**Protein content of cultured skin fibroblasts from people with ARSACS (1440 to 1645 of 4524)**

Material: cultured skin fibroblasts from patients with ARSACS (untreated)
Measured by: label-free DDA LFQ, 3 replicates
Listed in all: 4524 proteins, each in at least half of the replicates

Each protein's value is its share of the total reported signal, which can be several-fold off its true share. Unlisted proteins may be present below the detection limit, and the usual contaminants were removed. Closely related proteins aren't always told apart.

| rank | gene | name | share (ppm) | detected in |
| --- | --- | --- | --- | --- |
| 1440 | CKAP5 | Cytoskeleton-associated protein 5 | 110 | 3/3 |
| 1441 | MPRIP | Myosin phosphatase Rho-interacting protein | 110 | 3/3 |
| 1442 | RAB11FIP5 | Rab11 family-interacting protein 5 | 110 | 3/3 |
| 1443 | ALCAM | CD166 antigen | 110 | 3/3 |
| 1444 | CDH13 | Cadherin-13 | 110 | 3/3 |
| 1445 | CHCHD3 | MICOS complex subunit MIC19 | 110 | 3/3 |
| 1446 | STAT2 | Signal transducer and activator of transcription 2 | 110 | 3/3 |
| 1447 | ADRM1 | Proteasomal ubiquitin receptor ADRM1 | 110 | 3/3 |
| 1448 | NDUFA8 | NADH dehydrogenase [ubiquinone] 1 alpha subcomplex subunit 8 | 110 | 3/3 |
| 1449 | LOX | Protein-lysine 6-oxidase | 110 | 3/3 |
| 1450 | LAMC1 | Laminin subunit gamma-1 | 110 | 3/3 |
| 1451 | ITGAV | Integrin alpha-V | 110 | 3/3 |
| 1452 | SARNP | SAP domain-containing ribonucleoprotein | 110 | 3/3 |
| 1453 | NUDT21 | Cleavage and polyadenylation specificity factor subunit 5 | 110 | 3/3 |
| 1454 | TRAM2 | Translocating chain-associated membrane protein 2 | 110 | 3/3 |
| 1455 | CTSK | Cathepsin K | 110 | 3/3 |
| 1456 | CSRP2 | Cysteine and glycine-rich protein 2 | 110 | 3/3 |
| 1457 | NDUFAB1 | Acyl carrier protein, mitochondrial | 110 | 3/3 |
| 1458 | EBP | 3-beta-hydroxysteroid-Delta(8),Delta(7)-isomerase | 110 | 3/3 |
| 1459 | SAFB | Scaffold attachment factor B1 | 110 | 3/3 |
| 1460 | COPS4 | COP9 signalosome complex subunit 4 | 110 | 3/3 |
| 1461 | NDUFS4 | NADH dehydrogenase [ubiquinone] iron-sulfur protein 4, mitochondrial | 110 | 3/3 |
| 1462 | SKIC2 | Superkiller complex protein 2 | 100 | 3/3 |
| 1463 | CAD | Multifunctional protein CAD | 100 | 3/3 |
| 1464 | GORASP2 | Golgi reassembly-stacking protein 2 | 100 | 3/3 |
| 1465 | SRP72 | Signal recognition particle subunit SRP72 | 100 | 3/3 |
| 1466 | MYCBP | c-Myc-binding protein | 100 | 3/3 |
| 1467 | ABCD3 | ATP-binding cassette sub-family D member 3 | 100 | 3/3 |
| 1468 | CLIP1 | CAP-Gly domain-containing linker protein 1 | 100 | 3/3 |
| 1469 | VTA1 | Vacuolar protein sorting-associated protein VTA1 homolog | 100 | 3/3 |
| 1470 | NOP56 | Nucleolar protein 56 | 100 | 3/3 |
| 1471 | NPLOC4 | Nuclear protein localization protein 4 homolog | 100 | 3/3 |
| 1472 | CTBP1 | C-terminal-binding protein 1 | 100 | 3/3 |
| 1473 | EIF2A | Eukaryotic translation initiation factor 2A | 100 | 3/3 |
| 1474 | HDAC2 | Histone deacetylase 2 | 100 | 3/3 |
| 1475 | RBM28 | RNA-binding protein 28 | 100 | 3/3 |
| 1476 | HEBP2 | Heme-binding protein 2 | 100 | 3/3 |
| 1477 | GM2A | Ganglioside GM2 activator | 100 | 3/3 |
| 1478 | TMEM237 | Transmembrane protein 237 | 100 | 3/3 |
| 1479 | TM9SF2 | Transmembrane 9 superfamily member 2 | 100 | 3/3 |
| 1480 | KDELR2 | ER lumen protein-retaining receptor 2 | 100 | 3/3 |
| 1481 | TRPV2 | Transient receptor potential cation channel subfamily V member 2 | 100 | 3/3 |
| 1482 | QDPR | Dihydropteridine reductase | 100 | 3/3 |
| 1483 | PURA | Transcriptional activator protein Pur-alpha | 100 | 3/3 |
| 1484 | PON2 | Serum paraoxonase/arylesterase 2 | 100 | 3/3 |
| 1485 | CTNNBL1 | Beta-catenin-like protein 1 | 100 | 3/3 |
| 1486 | TPP2 | Tripeptidyl-peptidase 2 | 100 | 3/3 |
| 1487 | VPS4B | Vacuolar protein sorting-associated protein 4B | 100 | 3/3 |
| 1488 | CD276 | CD276 antigen | 100 | 3/3 |
| 1489 | CCDC40 | Coiled-coil domain-containing protein 40 | 100 | 3/3 |
| 1490 | TIPRL | TIP41-like protein | 100 | 3/3 |
| 1491 | DDRGK1 | DDRGK domain-containing protein 1 | 100 | 3/3 |
| 1492 | NRBP1 | Nuclear receptor-binding protein | 100 | 3/3 |
| 1493 | PSMD14 | 26S proteasome non-ATPase regulatory subunit 14 | 100 | 3/3 |
| 1494 | NUDT2 | Bis(5'-nucleosyl)-tetraphosphatase [asymmetrical] | 100 | 3/3 |
| 1495 | GNAS | Guanine nucleotide-binding protein G(s) subunit alpha isoforms short | 100 | 3/3 |
| 1496 | ATP2B1 | Plasma membrane calcium-transporting ATPase 1 | 100 | 3/3 |
| 1497 | SNX2 | Sorting nexin-2 | 100 | 3/3 |
| 1498 | SKIC8 | Superkiller complex protein 8 | 100 | 3/3 |
| 1499 | HNRNPUL1 | Heterogeneous nuclear ribonucleoprotein U-like protein 1 | 100 | 3/3 |
| 1500 | EIF3J | Eukaryotic translation initiation factor 3 subunit J | 100 | 3/3 |
| 1501 | EMC1 | ER membrane protein complex subunit 1 | 100 | 3/3 |
| 1502 | STAM | Signal transducing adapter molecule 1 | 100 | 3/3 |
| 1503 | HOOK3 | Protein Hook homolog 3 | 100 | 3/3 |
| 1504 | APBB1IP | Amyloid beta A4 precursor protein-binding family B member 1-interacting protein | 100 | 3/3 |
| 1505 | TNS1 | Tensin-1 | 100 | 3/3 |
| 1506 | SNRNP200 | U5 small nuclear ribonucleoprotein 200 kDa helicase | 99 | 3/3 |
| 1507 | CTHRC1 | Collagen triple helix repeat-containing protein 1 | 99 | 3/3 |
| 1508 | PPP1CC | Serine/threonine-protein phosphatase PP1-gamma catalytic subunit | 99 | 3/3 |
| 1509 | EIF5 | Eukaryotic translation initiation factor 5 | 99 | 3/3 |
| 1510 | SSRP1 | FACT complex subunit SSRP1 | 99 | 3/3 |
| 1511 | AIMP2 | Aminoacyl tRNA synthase complex-interacting multifunctional protein 2 | 99 | 3/3 |
| 1512 | ETHE1 | Persulfide dioxygenase ETHE1, mitochondrial | 99 | 3/3 |
| 1513 | PRPF19 | Pre-mRNA-processing factor 19 | 99 | 3/3 |
| 1514 | COX6C | Cytochrome c oxidase subunit 6C | 99 | 3/3 |
| 1515 | RO60 | RNA-binding protein RO60 | 98 | 3/3 |
| 1516 | LUC7L2/FMC1 | Putative RNA-binding protein Luc7-like 2 | 98 | 3/3 |
| 1517 | PTK7 | Inactive tyrosine-protein kinase 7 | 98 | 3/3 |
| 1518 | MRPL12 | Large ribosomal subunit protein bL12m | 98 | 3/3 |
| 1519 | FKBP8 | Peptidyl-prolyl cis-trans isomerase FKBP8 | 98 | 3/3 |
| 1520 | QPRT | Nicotinate-nucleotide pyrophosphorylase [carboxylating] | 98 | 3/3 |
| 1521 | NIPSNAP1 | Protein NipSnap homolog 1 | 98 | 3/3 |
| 1522 | RAB31 | Ras-related protein Rab-31 | 98 | 3/3 |
| 1523 | CAP2 | Adenylyl cyclase-associated protein 2 | 98 | 3/3 |
| 1524 | PATL1 | Protein PAT1 homolog 1 | 98 | 3/3 |
| 1525 | SELENOF | Selenoprotein F | 97 | 3/3 |
| 1526 | TUBG1/TUBG2 | Tubulin gamma-1 chain | 97 | 3/3 |
| 1527 | KCTD12 | BTB/POZ domain-containing protein KCTD12 | 97 | 3/3 |
| 1528 | RHOG | Rho-related GTP-binding protein RhoG | 97 | 3/3 |
| 1529 | DSP | Desmoplakin | 97 | 3/3 |
| 1530 | ATG9B | Autophagy-related protein 9B | 97 | 3/3 |
| 1531 | UFD1 | Ubiquitin recognition factor in ER-associated degradation protein 1 | 97 | 3/3 |
| 1532 | ENOPH1 | Enolase-phosphatase E1 | 97 | 3/3 |
| 1533 | TBL2 | Transducin beta-like protein 2 | 97 | 3/3 |
| 1534 | PAIP1 | Polyadenylate-binding protein-interacting protein 1 | 97 | 3/3 |
| 1535 | GPS1 | COP9 signalosome complex subunit 1 | 96 | 3/3 |
| 1536 | AGPS | Alkyldihydroxyacetonephosphate synthase, peroxisomal | 96 | 3/3 |
| 1537 | ATP5ME | ATP synthase F(0) complex subunit e, mitochondrial | 96 | 3/3 |
| 1538 | PIP4K2B | Phosphatidylinositol 5-phosphate 4-kinase type-2 beta | 96 | 3/3 |
| 1539 | POR | NADPH--cytochrome P450 reductase | 96 | 3/3 |
| 1540 | SUN2 | SUN domain-containing protein 2 | 96 | 3/3 |
| 1541 | SUCLA2 | Succinate--CoA ligase [ADP-forming] subunit beta, mitochondrial | 96 | 3/3 |
| 1542 | SRRT | Serrate RNA effector molecule homolog | 96 | 3/3 |
| 1543 | CAMK2G | Calcium/calmodulin-dependent protein kinase type II subunit gamma | 96 | 3/3 |
| 1544 | ATP5IF1 | ATPase inhibitor, mitochondrial | 96 | 3/3 |
| 1545 | TMEM33 | Transmembrane protein 33 | 96 | 3/3 |
| 1546 | GRSF1 | G-rich sequence factor 1 | 96 | 3/3 |
| 1547 | IAH1 | Isoamyl acetate-hydrolyzing esterase 1 homolog | 95 | 3/3 |
| 1548 | PPP2CB | Serine/threonine-protein phosphatase 2A catalytic subunit beta isoform | 95 | 3/3 |
| 1549 | SQSTM1 | Sequestosome-1 | 95 | 3/3 |
| 1550 | NENF | Neudesin | 95 | 3/3 |
| 1551 | PPM1F | Protein phosphatase 1F | 95 | 3/3 |
| 1552 | LCMT1 | Leucine carboxyl methyltransferase 1 | 95 | 3/3 |
| 1553 | DDX21 | Nucleolar RNA helicase 2 | 95 | 3/3 |
| 1554 | GMPS | GMP synthase [glutamine-hydrolyzing] | 95 | 3/3 |
| 1555 | ERLEC1 | Endoplasmic reticulum lectin 1 | 95 | 3/3 |
| 1556 | ENO2 | Gamma-enolase | 95 | 3/3 |
| 1557 | RPS4Y1 | Small ribosomal subunit protein eS4, Y isoform 1 | 94 | 3/3 |
| 1558 | PWP1 | Periodic tryptophan protein 1 homolog | 94 | 3/3 |
| 1559 | GALNT2 | Polypeptide N-acetylgalactosaminyltransferase 2 | 94 | 3/3 |
| 1560 | ACSL4 | Long-chain-fatty-acid--CoA ligase 4 | 94 | 3/3 |
| 1561 | TMEM165 | Putative divalent cation/proton antiporter TMEM165 | 94 | 3/3 |
| 1562 | LSM8 | U6 snRNA-associated Sm-like protein LSm8 | 94 | 3/3 |
| 1563 | SRSF9 | Serine/arginine-rich splicing factor 9 | 94 | 3/3 |
| 1564 | PRKRA | Interferon-inducible double-stranded RNA-dependent protein kinase activator A | 94 | 3/3 |
| 1565 | RPL22L1 | Ribosomal protein eL22-like | 93 | 2/3 |
| 1566 | C1orf198 | Uncharacterized protein C1orf198 | 93 | 3/3 |
| 1567 | PEPD | Xaa-Pro dipeptidase | 93 | 3/3 |
| 1568 | CYB5R1 | NADH-cytochrome b5 reductase 1 | 93 | 3/3 |
| 1569 | AIFM1 | Apoptosis-inducing factor 1, mitochondrial | 93 | 3/3 |
| 1570 | RAB43 | Ras-related protein Rab-43 | 93 | 2/3 |
| 1571 | TRIOBP | TRIO and F-actin-binding protein | 93 | 3/3 |
| 1572 | ARL6IP4 | ADP-ribosylation factor-like protein 6-interacting protein 4 | 93 | 3/3 |
| 1573 | ALDH16A1 | Aldehyde dehydrogenase family 16 member A1 | 93 | 3/3 |
| 1574 | RBM25 | RNA-binding protein 25 | 93 | 3/3 |
| 1575 | GLTP | Glycolipid transfer protein | 93 | 3/3 |
| 1576 | POGLUT3 | Protein O-glucosyltransferase 3 | 93 | 3/3 |
| 1577 | MBNL1/MBNL2 | Muscleblind-like protein 1 | 93 | 3/3 |
| 1578 | MMP1 | Interstitial collagenase | 93 | 3/3 |
| 1579 | OXSR1 | Serine/threonine-protein kinase OSR1 | 93 | 3/3 |
| 1580 | UBR3 | E3 ubiquitin-protein ligase UBR3 | 93 | 2/3 |
| 1581 | SLC25A22 | Mitochondrial glutamate carrier 1 | 92 | 3/3 |
| 1582 | NOP58 | Nucleolar protein 58 | 92 | 3/3 |
| 1583 | NAE1 | NEDD8-activating enzyme E1 regulatory subunit | 92 | 3/3 |
| 1584 | MYO1E | Unconventional myosin-Ie | 92 | 3/3 |
| 1585 | NDUFA9 | NADH dehydrogenase [ubiquinone] 1 alpha subcomplex subunit 9, mitochondrial | 92 | 3/3 |
| 1586 | PCNP | PEST proteolytic signal-containing nuclear protein | 92 | 3/3 |
| 1587 | EIF4B | Eukaryotic translation initiation factor 4B | 92 | 3/3 |
| 1588 | ESYT2 | Extended synaptotagmin-2 | 92 | 3/3 |
| 1589 | ALDH1L2 | Mitochondrial 10-formyltetrahydrofolate dehydrogenase | 91 | 3/3 |
| 1590 | GUK1 | Guanylate kinase | 91 | 3/3 |
| 1591 | OPTN | Optineurin | 91 | 3/3 |
| 1592 | LANCL1 | Glutathione S-transferase LANCL1 | 91 | 3/3 |
| 1593 | SNRPA1 | U2 small nuclear ribonucleoprotein A' | 91 | 3/3 |
| 1594 | HSPA2 | Heat shock-related 70 kDa protein 2 | 91 | 3/3 |
| 1595 | CTBP2 | C-terminal-binding protein 2 | 91 | 3/3 |
| 1596 | QKI | KH domain-containing RNA-binding protein QKI | 91 | 3/3 |
| 1597 | CHMP1A | Charged multivesicular body protein 1a | 90 | 3/3 |
| 1598 | CLPTM1 | Putative lipid scramblase CLPTM1 | 90 | 3/3 |
| 1599 | CPT1A | Carnitine O-palmitoyltransferase 1, liver isoform | 90 | 3/3 |
| 1600 | PURB | Transcriptional regulator protein Pur-beta | 90 | 3/3 |
| 1601 | EFHD2 | EF-hand domain-containing protein D2 | 90 | 3/3 |
| 1602 | GLOD4 | Glyoxalase domain-containing protein 4 | 90 | 3/3 |
| 1603 | ANKRD31 | Ankyrin repeat domain-containing protein 31 | 90 | 2/3 |
| 1604 | TRIP10 | Cdc42-interacting protein 4 | 90 | 3/3 |
| 1605 | SFXN1 | Sideroflexin-1 | 90 | 3/3 |
| 1606 | SH3KBP1 | SH3 domain-containing kinase-binding protein 1 | 90 | 3/3 |
| 1607 | SGCD | Delta-sarcoglycan | 90 | 3/3 |
| 1608 | COX7A2 | Cytochrome c oxidase subunit 7A2, mitochondrial | 89 | 2/3 |
| 1609 | DPY30 | Protein dpy-30 homolog | 89 | 3/3 |
| 1610 | LRRC47 | Leucine-rich repeat-containing protein 47 | 89 | 3/3 |
| 1611 | SNRPB/SNRPN | Small nuclear ribonucleoprotein-associated proteins B and B' | 89 | 3/3 |
| 1612 | TTLL12 | Tubulin--tyrosine ligase-like protein 12 | 89 | 3/3 |
| 1613 | GNPNAT1 | Glucosamine 6-phosphate N-acetyltransferase | 89 | 3/3 |
| 1614 | TIMM50 | Mitochondrial import inner membrane translocase subunit TIM50 | 89 | 3/3 |
| 1615 | RETREG3 | Reticulophagy regulator 3 | 89 | 3/3 |
| 1616 | SDF2 | Stromal cell-derived factor 2 | 89 | 3/3 |
| 1617 | DCTN4 | Dynactin subunit 4 | 89 | 3/3 |
| 1618 | NEB | Nebulin | 88 | 3/3 |
| 1619 | TAP1 | Antigen peptide transporter 1 | 88 | 3/3 |
| 1620 | MYBBP1A | Myb-binding protein 1A | 88 | 3/3 |
| 1621 | VASN | Vasorin | 88 | 3/3 |
| 1622 | TOMM22 | Mitochondrial import receptor subunit TOM22 homolog | 88 | 3/3 |
| 1623 | GOPC | Golgi-associated PDZ and coiled-coil motif-containing protein | 88 | 3/3 |
| 1624 | DUT | Deoxyuridine 5'-triphosphate nucleotidohydrolase, mitochondrial | 88 | 3/3 |
| 1625 | PREP | Prolyl endopeptidase | 88 | 3/3 |
| 1626 | CYC1 | Cytochrome c1, heme protein, mitochondrial | 88 | 3/3 |
| 1627 | EEF1E1 | Eukaryotic translation elongation factor 1 epsilon-1 | 88 | 3/3 |
| 1628 | NEK7 | Serine/threonine-protein kinase Nek7 | 88 | 3/3 |
| 1629 | MAGT1 | Dolichyl-diphosphooligosaccharide--protein glycosyltransferase subunit MAGT1 | 88 | 3/3 |
| 1630 | ACAT2 | Acetyl-CoA acetyltransferase, cytosolic | 88 | 3/3 |
| 1631 | RAB5B | Ras-related protein Rab-5B | 88 | 3/3 |
| 1632 | STK38 | Serine/threonine-protein kinase 38 | 88 | 3/3 |
| 1633 | CUL4B | Cullin-4B | 88 | 3/3 |
| 1634 | SYNPO2 | Synaptopodin-2 | 87 | 3/3 |
| 1635 | UACA | Uveal autoantigen with coiled-coil domains and ankyrin repeats | 87 | 3/3 |
| 1636 | AMPD2 | AMP deaminase 2 | 87 | 3/3 |
| 1637 | RAD50 | DNA repair protein RAD50 | 87 | 3/3 |
| 1638 | EPS8L2 | Epidermal growth factor receptor kinase substrate 8-like protein 2 | 87 | 3/3 |
| 1639 | SEC23IP | SEC23-interacting protein | 87 | 3/3 |
| 1640 | TIMM13 | Mitochondrial import inner membrane translocase subunit Tim13 | 87 | 3/3 |
| 1641 | NIT2 | Omega-amidase NIT2 | 87 | 3/3 |
| 1642 | SLC12A4 | Solute carrier family 12 member 4 | 87 | 3/3 |
| 1643 | NUMA1 | Nuclear mitotic apparatus protein 1 | 87 | 3/3 |
| 1644 | MTAP | S-methyl-5'-thioadenosine phosphorylase | 87 | 3/3 |
| 1645 | ECPAS | Proteasome adapter and scaffold protein ECM29 | 87 | 3/3 |